== DGDG 18:3_18:3 ==

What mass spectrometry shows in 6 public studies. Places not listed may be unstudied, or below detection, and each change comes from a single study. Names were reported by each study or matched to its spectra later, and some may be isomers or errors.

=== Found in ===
cecal contents (Mus musculus) [2 studies]
aerial parts (Arabidopsis thaliana) [1 study]
shoot (Arabidopsis thaliana) [1 study]
edible part (Capsicum annuum) [1 study]
edible part (Daucus carota) [1 study]
edible part (Fragaria x ananassa) [1 study]
edible part (Lactuca sativa) [1 study]
feces (Mus musculus) [1 study]
cecum (Mus musculus with Escherichia coli) [1 study]
cecum (Mus musculus) [1 study]
stomach contents (Mus musculus) [1 study]
proximal small intestine contents (Mus musculus) [1 study]
mid small intestine contents (Mus musculus) [1 study]
colon contents (Mus musculus) [1 study]
edible part (Ocimum basilicum) [1 study]
aerial parts (Oryza sativa) [1 study]
edible part (Solanum lycopersicum) [1 study]
aerial parts (Solanum melongena) [1 study]
edible part (Spinacia oleracea) [1 study]